Dmac2 (Distal membrane arm assembly component 2) in Drosophila melanogaster [Q9VPC1]

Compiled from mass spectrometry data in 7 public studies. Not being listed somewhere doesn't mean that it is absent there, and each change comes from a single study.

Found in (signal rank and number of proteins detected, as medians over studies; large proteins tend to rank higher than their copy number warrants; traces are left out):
* flight muscle | no. 1100 of 2200 (1 study)
* head | no. 2500 of 5800 (2 studies, 2100 to 3000)
* larva | no. 2900 of 5100 (2 studies, 2800 to 2900)
* prepupa | no. 4000 of 6900 (1 study)
* testis | no. 3700 of 5700 (1 study)

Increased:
* POLγ exonuclease-deficient mtDNA mutator vs tamas wild-type control — fat body of third instar Drosophila melanogaster larvae — 1.9× (n=4)

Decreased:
* salm knockdown vs wild type — indirect flight muscles of adult Drosophila melanogaster — 1.7× (n=2)

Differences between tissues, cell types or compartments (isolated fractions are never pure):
* jump muscle vs flight muscle — Drosophila melanogaster — 2.5× lower (n=2)